== glpR (Glycerol-3-phosphate regulon repressor), Pseudomonas aeruginosa ==

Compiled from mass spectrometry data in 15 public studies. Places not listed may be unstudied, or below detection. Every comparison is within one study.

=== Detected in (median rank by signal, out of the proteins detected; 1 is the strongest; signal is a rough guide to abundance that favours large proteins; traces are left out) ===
cultured cells (Pseudomonas aeruginosa with Pseudomonas phage WCHPA-P1) — #560 of 3400 (1 study)
cultured cells — #1100 of 2800 (13 studies, middle half 1000 to 1400)
cultured cells (Pseudomonas aeruginosa with Pseudomonas phage phiKZ) — #1300 of 3000 (2 studies, 990 to 1500)
intracellular in epithelial cells (Pseudomonas aeruginosa with Homo sapiens) — #2200 of 4200 (1 study)